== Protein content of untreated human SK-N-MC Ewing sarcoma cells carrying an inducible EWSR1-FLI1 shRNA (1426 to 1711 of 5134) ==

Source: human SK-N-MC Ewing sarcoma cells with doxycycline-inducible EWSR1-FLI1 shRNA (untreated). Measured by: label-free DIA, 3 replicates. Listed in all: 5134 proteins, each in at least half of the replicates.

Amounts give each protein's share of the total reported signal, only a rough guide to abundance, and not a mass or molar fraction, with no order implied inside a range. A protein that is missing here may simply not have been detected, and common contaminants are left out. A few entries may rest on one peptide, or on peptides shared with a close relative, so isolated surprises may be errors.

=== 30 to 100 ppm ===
{"symbol": "ABCB11", "protein name": "Bile salt export pump"}
{"symbol": "ACBD3", "protein name": "Golgi resident protein GCP60"}
{"symbol": "ACO1", "protein name": "Cytoplasmic aconitate hydratase"}
{"symbol": "ACOT9", "protein name": "Acyl-coenzyme A thioesterase 9, mitochondrial"}
{"symbol": "ACP1", "protein name": "Low molecular weight phosphotyrosine protein phosphatase"}
{"symbol": "ADRM1", "protein name": "Proteasomal ubiquitin receptor ADRM1"}
{"symbol": "AFDN", "protein name": "Afadin"}
{"symbol": "AFG3L2", "protein name": "Mitochondrial inner membrane m-AAA protease component AFG3L2"}
{"symbol": "AGPS", "protein name": "Alkyldihydroxyacetonephosphate synthase, peroxisomal"}
{"symbol": "ALG9", "protein name": "Alpha-1,2-mannosyltransferase ALG9"}
{"symbol": "AMPD2", "protein name": "AMP deaminase 2"}
{"symbol": "APMAP", "protein name": "Adipocyte plasma membrane-associated protein"}
{"symbol": "ARAP1", "protein name": "Arf-GAP with Rho-GAP domain, ANK repeat and PH domain-containing protein 1"}
{"symbol": "ARFGAP2", "protein name": "ADP-ribosylation factor GTPase-activating protein 2"}
{"symbol": "ARL2", "protein name": "ADP-ribosylation factor-like protein 2"}
{"symbol": "ARL3", "protein name": "ADP-ribosylation factor-like protein 3"}
{"symbol": "ARMC1", "protein name": "Armadillo repeat-containing protein 1"}
{"symbol": "ARPC1B", "protein name": "Actin-related protein 2/3 complex subunit 1B"}
{"symbol": "ASPH", "protein name": "Aspartyl/asparaginyl beta-hydroxylase"}
{"symbol": "ATRX", "protein name": "Transcriptional regulator ATRX"}
{"symbol": "BCAT2", "protein name": "Branched-chain-amino-acid aminotransferase, mitochondrial"}
{"symbol": "BLVRA", "protein name": "Biliverdin reductase A"}
{"symbol": "CA1", "protein name": "Carbonic anhydrase 1"}
{"symbol": "CACNA2D1", "protein name": "Voltage-dependent calcium channel subunit alpha-2/delta-1"}
{"symbol": "CAST", "protein name": "Calpastatin"}
{"symbol": "CAT", "protein name": "Catalase"}
{"symbol": "CBFB", "protein name": "Core-binding factor subunit beta"}
{"symbol": "CD81", "protein name": "CD81 antigen"}
{"symbol": "CDH11", "protein name": "Cadherin-11"}
{"symbol": "CDK5RAP3", "protein name": "CDK5 regulatory subunit-associated protein 3"}
{"symbol": "CHMP4B", "protein name": "Charged multivesicular body protein 4b"}
{"symbol": "CLINT1", "protein name": "Clathrin interactor 1"}
{"symbol": "CMPK1", "protein name": "UMP-CMP kinase"}
{"symbol": "CPNE3", "protein name": "Copine-3"}
{"symbol": "CPSF2", "protein name": "Cleavage and polyadenylation specificity factor subunit 2"}
{"symbol": "CPT2", "protein name": "Carnitine O-palmitoyltransferase 2, mitochondrial"}
{"symbol": "CRK", "protein name": "Adapter molecule crk"}
{"symbol": "CRYZ", "protein name": "Quinone oxidoreductase"}
{"symbol": "CTBP1", "protein name": "C-terminal-binding protein 1"}
{"symbol": "CTSB", "protein name": "Cathepsin B"}
{"symbol": "CYB5A", "protein name": "Cytochrome b5"}
{"symbol": "CYP51A1", "protein name": "Lanosterol 14-alpha demethylase"}
{"symbol": "DAD1", "protein name": "Dolichyl-diphosphooligosaccharide--protein glycosyltransferase subunit DAD1"}
{"symbol": "DAP3", "protein name": "Small ribosomal subunit protein mS29"}
{"symbol": "DDRGK1", "protein name": "DDRGK domain-containing protein 1"}
{"symbol": "DDX19A", "protein name": "ATP-dependent RNA helicase DDX19A"}
{"symbol": "DDX54", "protein name": "ATP-dependent RNA helicase DDX54"}
{"symbol": "DENND4A", "protein name": "C-myc promoter-binding protein"}
{"symbol": "DERL1", "protein name": "Derlin-1"}
{"symbol": "DHX36", "protein name": "ATP-dependent DNA/RNA helicase DHX36"}
{"symbol": "DIMT1", "protein name": "Dimethyladenosine transferase"}
{"symbol": "DMD", "protein name": "Dystrophin"}
{"symbol": "DNAAF5", "protein name": "Dynein axonemal assembly factor 5"}
{"symbol": "DNAJC13", "protein name": "DnaJ homolog subfamily C member 13"}
{"symbol": "DNAJC8", "protein name": "DnaJ homolog subfamily C member 8"}
{"symbol": "DNPEP", "protein name": "Aspartyl aminopeptidase"}
{"symbol": "DNTTIP2", "protein name": "Deoxynucleotidyltransferase terminal-interacting protein 2"}
{"symbol": "DPP8", "protein name": "Dipeptidyl peptidase 8"}
{"symbol": "DPYSL3", "protein name": "Dihydropyrimidinase-related protein 3"}
{"symbol": "DST", "protein name": "Dystonin"}
{"symbol": "ECHS1", "protein name": "Enoyl-CoA hydratase, mitochondrial"}
{"symbol": "EFL1", "protein name": "Elongation factor-like GTPase 1"}
{"symbol": "EHHADH", "protein name": "Peroxisomal bifunctional enzyme"}
{"symbol": "EIF2AK2", "protein name": "Interferon-induced, double-stranded RNA-activated protein kinase"}
{"symbol": "EIF2B1", "protein name": "Translation initiation factor eIF2B subunit alpha"}
{"symbol": "EIF2B3", "protein name": "Translation initiation factor eIF2B subunit gamma"}
{"symbol": "EIF2B5", "protein name": "Translation initiation factor eIF2B subunit epsilon"}
{"symbol": "EIF4G3", "protein name": "Eukaryotic translation initiation factor 4 gamma 3"}
{"symbol": "ENOPH1", "protein name": "Enolase-phosphatase E1"}
{"symbol": "ENTPD3", "protein name": "Ectonucleoside triphosphate diphosphohydrolase 3"}
{"symbol": "EPB41L3", "protein name": "Band 4.1-like protein 3"}
{"symbol": "EPPK1", "protein name": "Epiplakin"}
{"symbol": "EXOC4", "protein name": "Exocyst complex component 4"}
{"symbol": "FABP5", "protein name": "Fatty acid-binding protein 5"}
{"symbol": "FANCI", "protein name": "Fanconi anemia group I protein"}
{"symbol": "FKBP2", "protein name": "Peptidyl-prolyl cis-trans isomerase FKBP2"}
{"symbol": "FLAD1", "protein name": "FAD synthase"}
{"symbol": "FMR1", "protein name": "Fragile X messenger ribonucleoprotein 1"}
{"symbol": "FOCAD", "protein name": "Focadhesin"}
{"symbol": "FTSJ3", "protein name": "pre-rRNA 2'-O-ribose RNA methyltransferase FTSJ3"}
{"symbol": "GBF1", "protein name": "Golgi-specific brefeldin A-resistance guanine nucleotide exchange factor 1"}
{"symbol": "GCDH", "protein name": "Glutaryl-CoA dehydrogenase, mitochondrial"}
{"symbol": "GGCT", "protein name": "Gamma-glutamylcyclotransferase"}
{"symbol": "GNB2", "protein name": "Guanine nucleotide-binding protein G(I)/G(S)/G(T) subunit beta-2"}
{"symbol": "GNL3", "protein name": "Guanine nucleotide-binding protein-like 3"}
{"symbol": "GPD2", "protein name": "Glycerol-3-phosphate dehydrogenase, mitochondrial"}
{"symbol": "GRB2", "protein name": "Growth factor receptor-bound protein 2"}
{"symbol": "GRWD1", "protein name": "Glutamate-rich WD repeat-containing protein 1"}
{"symbol": "GSS", "protein name": "Glutathione synthetase"}
{"symbol": "GTF2F1", "protein name": "General transcription factor IIF subunit 1"}
{"symbol": "GTPBP1", "protein name": "GTP-binding protein 1"}
{"symbol": "HBS1L", "protein name": "HBS1-like protein"}
{"symbol": "HDHD5", "protein name": "Haloacid dehalogenase-like hydrolase domain-containing 5"}
{"symbol": "HGH1", "protein name": "Protein HGH1 homolog"}
{"symbol": "HGS", "protein name": "Hepatocyte growth factor-regulated tyrosine kinase substrate"}
{"symbol": "HIBCH", "protein name": "3-hydroxyisobutyryl-CoA hydrolase, mitochondrial"}
{"symbol": "HMGN1", "protein name": "Non-histone chromosomal protein HMG-14"}
{"symbol": "HMGN5", "protein name": "High mobility group nucleosome-binding domain-containing protein 5"}
{"symbol": "HOXC10", "protein name": "Homeobox protein Hox-C10"}
{"symbol": "HP1BP3", "protein name": "Heterochromatin protein 1-binding protein 3"}
{"symbol": "HSDL2", "protein name": "Hydroxysteroid dehydrogenase-like protein 2"}
{"symbol": "HSPA14", "protein name": "Heat shock 70 kDa protein 14"}
{"symbol": "HSPA2", "protein name": "Heat shock-related 70 kDa protein 2"}
{"symbol": "HTATSF1", "protein name": "17S U2 SnRNP complex component HTATSF1"}
{"symbol": "HTT", "protein name": "Huntingtin"}
{"symbol": "IDH3G", "protein name": "Isocitrate dehydrogenase [NAD] subunit gamma, mitochondrial"}
{"symbol": "IFT25", "protein name": "Intraflagellar transport protein 25 homolog"}
{"symbol": "IGF2BP2", "protein name": "Insulin-like growth factor 2 mRNA-binding protein 2"}
{"symbol": "ISOC2", "protein name": "Isochorismatase domain-containing protein 2"}
{"symbol": "ITPA", "protein name": "Inosine triphosphate pyrophosphatase"}
{"symbol": "KLC1", "protein name": "Kinesin light chain 1"}
{"symbol": "KLHL7", "protein name": "Kelch-like protein 7"}
{"symbol": "KMT2A", "protein name": "Histone-lysine N-methyltransferase 2A"}
{"symbol": "KPNA1", "protein name": "Importin subunit alpha-5"}
{"symbol": "KPNA6", "protein name": "Importin subunit alpha-7"}
{"symbol": "LAMB1", "protein name": "Laminin subunit beta-1"}
{"symbol": "LAS1L", "protein name": "Ribosomal biogenesis protein LAS1L"}
{"symbol": "LMO7", "protein name": "LIM domain only protein 7"}
{"symbol": "LPCAT1", "protein name": "Lysophosphatidylcholine acyltransferase 1"}
{"symbol": "LSM2", "protein name": "U6 snRNA-associated Sm-like protein LSm2"}
{"symbol": "LYAR", "protein name": "Cell growth-regulating nucleolar protein"}
{"symbol": "LYPLA1", "protein name": "Acyl-protein thioesterase 1"}
{"symbol": "MAVS", "protein name": "Mitochondrial antiviral-signaling protein"}
{"symbol": "MCMBP", "protein name": "Mini-chromosome maintenance complex-binding protein"}
{"symbol": "MDC1", "protein name": "Mediator of DNA damage checkpoint protein 1"}
{"symbol": "MESD", "protein name": "LRP chaperone MESD"}
{"symbol": "MFGE8", "protein name": "Lactadherin"}
{"symbol": "MMUT", "protein name": "Methylmalonyl-CoA mutase, mitochondrial"}
{"symbol": "MPHOSPH10", "protein name": "U3 small nucleolar ribonucleoprotein protein MPP10"}
{"symbol": "MRC2", "protein name": "C-type mannose receptor 2"}
{"symbol": "MRPL37", "protein name": "Large ribosomal subunit protein mL37"}
{"symbol": "MRPL46", "protein name": "Large ribosomal subunit protein mL46"}
{"symbol": "MRPS2", "protein name": "Small ribosomal subunit protein uS2m"}
{"symbol": "MTOR", "protein name": "Serine/threonine-protein kinase mTOR"}
{"symbol": "MYG1", "protein name": "MYG1 exonuclease"}
{"symbol": "MYH14", "protein name": "Myosin-14"}
{"symbol": "MYO5B", "protein name": "Unconventional myosin-Vb"}
{"symbol": "MYO9B", "protein name": "Unconventional myosin-IXb"}
{"symbol": "MYOM2", "protein name": "Myomesin-2"}
{"symbol": "MZT1", "protein name": "Mitotic-spindle organizing protein 1"}
{"symbol": "NAA25", "protein name": "N-alpha-acetyltransferase 25, NatB auxiliary subunit"}
{"symbol": "NAGK", "protein name": "N-acetyl-D-glucosamine kinase"}
{"symbol": "NAT10", "protein name": "RNA cytidine acetyltransferase"}
{"symbol": "NCAPH", "protein name": "Condensin complex subunit 2"}
{"symbol": "NDUFA10", "protein name": "NADH dehydrogenase [ubiquinone] 1 alpha subcomplex subunit 10, mitochondrial"}
{"symbol": "NDUFA9", "protein name": "NADH dehydrogenase [ubiquinone] 1 alpha subcomplex subunit 9, mitochondrial"}
{"symbol": "NDUFB10", "protein name": "NADH dehydrogenase [ubiquinone] 1 beta subcomplex subunit 10"}
{"symbol": "NDUFV1", "protein name": "NADH dehydrogenase [ubiquinone] flavoprotein 1, mitochondrial"}
{"symbol": "NOC2L", "protein name": "Nucleolar complex protein 2 homolog"}
{"symbol": "NRBP1", "protein name": "Nuclear receptor-binding protein"}
{"symbol": "NUB1", "protein name": "NEDD8 ultimate buster 1"}
{"symbol": "NUDT12", "protein name": "NAD-capped RNA hydrolase NUDT12"}
{"symbol": "NUP107", "protein name": "Nuclear pore complex protein Nup107"}
{"symbol": "NUP153", "protein name": "Nuclear pore complex protein Nup153"}
{"symbol": "NUP214", "protein name": "Nuclear pore complex protein Nup214"}
{"symbol": "NUP58", "protein name": "Nucleoporin p58/p45"}
{"symbol": "NUP98", "protein name": "Nuclear pore complex protein Nup98-Nup96"}
{"symbol": "NUSAP1", "protein name": "Nucleolar and spindle-associated protein 1"}
{"symbol": "OPA1", "protein name": "Dynamin-like GTPase OPA1, mitochondrial"}
{"symbol": "OSBP", "protein name": "Oxysterol-binding protein 1"}
{"symbol": "OTUD4", "protein name": "OTU domain-containing protein 4"}
{"symbol": "OXSR1", "protein name": "Serine/threonine-protein kinase OSR1"}
{"symbol": "P4HA1", "protein name": "Prolyl 4-hydroxylase subunit alpha-1"}
{"symbol": "PARN", "protein name": "Poly(A)-specific ribonuclease PARN"}
{"symbol": "PDLIM5", "protein name": "PDZ and LIM domain protein 5"}
{"symbol": "PDS5A", "protein name": "Sister chromatid cohesion protein PDS5 homolog A"}
{"symbol": "PDS5B", "protein name": "Sister chromatid cohesion protein PDS5 homolog B"}
{"symbol": "PDXK", "protein name": "Pyridoxal kinase"}
{"symbol": "PES1", "protein name": "Pescadillo homolog"}
{"symbol": "PGM3", "protein name": "Phosphoacetylglucosamine mutase"}
{"symbol": "PGP", "protein name": "Glycerol-3-phosphate phosphatase"}
{"symbol": "PIK3C3", "protein name": "Phosphatidylinositol 3-kinase catalytic subunit type 3"}
{"symbol": "PIN1", "protein name": "Peptidyl-prolyl cis-trans isomerase NIMA-interacting 1"}
{"symbol": "PITPNA", "protein name": "Phosphatidylinositol transfer protein alpha isoform"}
{"symbol": "POGLUT3", "protein name": "Protein O-glucosyltransferase 3"}
{"symbol": "POLD1", "protein name": "DNA polymerase delta catalytic subunit"}
{"symbol": "POLD2", "protein name": "DNA polymerase delta subunit 2"}
{"symbol": "POLDIP2", "protein name": "Polymerase delta-interacting protein 2"}
{"symbol": "POP1", "protein name": "Ribonucleases P/MRP protein subunit POP1"}
{"symbol": "PPIG", "protein name": "Peptidyl-prolyl cis-trans isomerase G"}
{"symbol": "PPP1CA", "protein name": "Serine/threonine-protein phosphatase PP1-alpha catalytic subunit"}
{"symbol": "PPP1CB", "protein name": "Serine/threonine-protein phosphatase PP1-beta catalytic subunit"}
{"symbol": "PPP2R1B", "protein name": "Serine/threonine-protein phosphatase 2A 65 kDa regulatory subunit A beta isoform"}
{"symbol": "PPP2R2A", "protein name": "Serine/threonine-protein phosphatase 2A 55 kDa regulatory subunit B alpha isoform"}
{"symbol": "PPP4C", "protein name": "Serine/threonine-protein phosphatase 4 catalytic subunit"}
{"symbol": "PPP6C", "protein name": "Serine/threonine-protein phosphatase 6 catalytic subunit"}
{"symbol": "PPWD1", "protein name": "Peptidylprolyl isomerase domain and WD repeat-containing protein 1"}
{"symbol": "PQBP1", "protein name": "Polyglutamine-binding protein 1"}
{"symbol": "PRCP", "protein name": "Lysosomal Pro-X carboxypeptidase"}
{"symbol": "PRIM2", "protein name": "DNA primase large subunit"}
{"symbol": "PRPSAP2", "protein name": "Phosphoribosyl pyrophosphate synthase-associated protein 2"}
{"symbol": "PRX", "protein name": "Periaxin"}
{"symbol": "PTPN1", "protein name": "Tyrosine-protein phosphatase non-receptor type 1"}
{"symbol": "PTPN13", "protein name": "Tyrosine-protein phosphatase non-receptor type 13"}
{"symbol": "PTRH2", "protein name": "Peptidyl-tRNA hydrolase 2, mitochondrial"}
{"symbol": "PYM1", "protein name": "Partner of Y14 and mago"}
{"symbol": "QPRT", "protein name": "Nicotinate-nucleotide pyrophosphorylase [carboxylating]"}
{"symbol": "RABGAP1", "protein name": "Rab GTPase-activating protein 1"}
{"symbol": "RABL6", "protein name": "Rab-like protein 6"}
{"symbol": "RAC1", "protein name": "Ras-related C3 botulinum toxin substrate 1"}
{"symbol": "RALGAPB", "protein name": "Ral GTPase-activating protein subunit beta"}
{"symbol": "RAP1GDS1", "protein name": "Rap1 GTPase-GDP dissociation stimulator 1"}
{"symbol": "RASGRP4", "protein name": "RAS guanyl-releasing protein 4"}
{"symbol": "RAVER1", "protein name": "Ribonucleoprotein PTB-binding 1"}
{"symbol": "RBM26", "protein name": "RNA-binding protein 26"}
{"symbol": "RBM28", "protein name": "RNA-binding protein 28"}
{"symbol": "RBM4", "protein name": "RNA-binding protein 4"}
{"symbol": "RCN2", "protein name": "Reticulocalbin-2"}
{"symbol": "RCOR1", "protein name": "REST corepressor 1"}
{"symbol": "RER1", "protein name": "Protein RER1"}
{"symbol": "RFC2", "protein name": "Replication factor C subunit 2"}
{"symbol": "RFC4", "protein name": "Replication factor C subunit 4"}
{"symbol": "RHOA", "protein name": "Transforming protein RhoA"}
{"symbol": "RNASEH2A", "protein name": "Ribonuclease H2 subunit A"}
{"symbol": "RNASEH2B", "protein name": "Ribonuclease H2 subunit B"}
{"symbol": "RO60", "protein name": "RNA-binding protein RO60"}
{"symbol": "RPF2", "protein name": "Ribosome production factor 2 homolog"}
{"symbol": "RPL26", "protein name": "Large ribosomal subunit protein uL24"}
{"symbol": "RPS28", "protein name": "Small ribosomal subunit protein eS28"}
{"symbol": "RPTOR", "protein name": "Regulatory-associated protein of mTOR"}
{"symbol": "RRP1", "protein name": "Ribosomal RNA processing protein 1 homolog A"}
{"symbol": "RSU1", "protein name": "Ras suppressor protein 1"}
{"symbol": "RTN3", "protein name": "Reticulon-3"}
{"symbol": "SCD", "protein name": "Stearoyl-CoA desaturase"}
{"symbol": "SCYL1", "protein name": "N-terminal kinase-like protein"}
{"symbol": "SDHB", "protein name": "Succinate dehydrogenase [ubiquinone] iron-sulfur subunit, mitochondrial"}
{"symbol": "SEPHS1", "protein name": "Selenide, water dikinase 1"}
{"symbol": "SEPTIN6", "protein name": "Septin-6"}
{"symbol": "SF3A2", "protein name": "Splicing factor 3A subunit 2"}
{"symbol": "SHROOM3", "protein name": "Protein Shroom3"}
{"symbol": "SKIC8", "protein name": "Superkiller complex protein 8"}
{"symbol": "SLC16A1", "protein name": "Monocarboxylate transporter 1"}
{"symbol": "SLC25A11", "protein name": "Mitochondrial 2-oxoglutarate/malate carrier protein"}
{"symbol": "SLC25A13", "protein name": "Electrogenic aspartate/glutamate antiporter SLC25A13, mitochondrial"}
{"symbol": "SLC7A5", "protein name": "Large neutral amino acids transporter small subunit 1"}
{"symbol": "SMARCB1", "protein name": "SWI/SNF-related matrix-associated actin-dependent regulator of chromatin subfamily B member 1"}
{"symbol": "SMCHD1", "protein name": "Structural maintenance of chromosomes flexible hinge domain-containing protein 1"}
{"symbol": "SNRPB2", "protein name": "U2 small nuclear ribonucleoprotein B''"}
{"symbol": "SNW1", "protein name": "SNW domain-containing protein 1"}
{"symbol": "SOD1", "protein name": "Superoxide dismutase [Cu-Zn]"}
{"symbol": "SORL1", "protein name": "Sortilin-related receptor"}
{"symbol": "SORT1", "protein name": "Sortilin"}
{"symbol": "SRPRA", "protein name": "Signal recognition particle receptor subunit alpha"}
{"symbol": "SRRM1", "protein name": "Serine/arginine repetitive matrix protein 1"}
{"symbol": "SRSF11", "protein name": "Serine/arginine-rich splicing factor 11"}
{"symbol": "SRSF5", "protein name": "Serine/arginine-rich splicing factor 5"}
{"symbol": "SRSF9", "protein name": "Serine/arginine-rich splicing factor 9"}
{"symbol": "ST13", "protein name": "Hsc70-interacting protein"}
{"symbol": "STXBP1", "protein name": "Syntaxin-binding protein 1"}
{"symbol": "SYNM", "protein name": "Synemin"}
{"symbol": "SYPL1", "protein name": "Synaptophysin-like protein 1"}
{"symbol": "TAOK1", "protein name": "Serine/threonine-protein kinase TAO1"}
{"symbol": "TATDN1", "protein name": "Deoxyribonuclease TATDN1"}
{"symbol": "TBC1D15", "protein name": "TBC1 domain family member 15"}
{"symbol": "TBC1D9B", "protein name": "TBC1 domain family member 9B"}
{"symbol": "TBL2", "protein name": "Transducin beta-like protein 2"}
{"symbol": "TCEA1", "protein name": "Transcription elongation factor A protein 1"}
{"symbol": "TCERG1", "protein name": "Transcription elongation regulator 1"}
{"symbol": "TJP2", "protein name": "Tight junction protein 2"}
{"symbol": "TMOD3", "protein name": "Tropomodulin-3"}
{"symbol": "TOMM34", "protein name": "Mitochondrial import receptor subunit TOM34"}
{"symbol": "TP53BP1", "protein name": "TP53-binding protein 1"}
{"symbol": "TRA2A", "protein name": "Transformer-2 protein homolog alpha"}
{"symbol": "TRIP13", "protein name": "Pachytene checkpoint protein 2 homolog"}
{"symbol": "TRMT10C", "protein name": "tRNA methyltransferase 10 homolog C"}
{"symbol": "UBA6", "protein name": "Ubiquitin-like modifier-activating enzyme 6"}
{"symbol": "UBE2V2", "protein name": "Ubiquitin-conjugating enzyme E2 variant 2"}
{"symbol": "UBE4A", "protein name": "Ubiquitin conjugation factor E4 A"}
{"symbol": "UBR5", "protein name": "E3 ubiquitin-protein ligase UBR5"}
{"symbol": "UFM1", "protein name": "Ubiquitin-fold modifier 1"}
{"symbol": "UHRF1", "protein name": "E3 ubiquitin-protein ligase UHRF1"}
{"symbol": "UQCRFS1", "protein name": "Cytochrome b-c1 complex subunit Rieske, mitochondrial"}
{"symbol": "UROD", "protein name": "Uroporphyrinogen decarboxylase"}
{"symbol": "USP15", "protein name": "Ubiquitin carboxyl-terminal hydrolase 15"}
{"symbol": "VASP", "protein name": "Vasodilator-stimulated phosphoprotein"}
{"symbol": "VAV2", "protein name": "Guanine nucleotide exchange factor VAV2"}
{"symbol": "VTA1", "protein name": "Vacuolar protein sorting-associated protein VTA1 homolog"}
{"symbol": "WASHC4", "protein name": "WASH complex subunit 4"}
{"symbol": "WASHC5", "protein name": "WASH complex subunit 5"}
{"symbol": "WDR12", "protein name": "Ribosome biogenesis protein WDR12"}
{"symbol": "XRN1", "protein name": "5'-3' exoribonuclease 1"}
{"symbol": "YKT6", "protein name": "Synaptobrevin homolog YKT6"}
{"symbol": "ZC3H14", "protein name": "Zinc finger CCCH domain-containing protein 14"}
{"symbol": "ZFR", "protein name": "Zinc finger RNA-binding protein"}
{"symbol": "ZMPSTE24", "protein name": "CAAX prenyl protease 1 homolog"}
{"symbol": "ZNF638", "protein name": "Zinc finger protein 638"}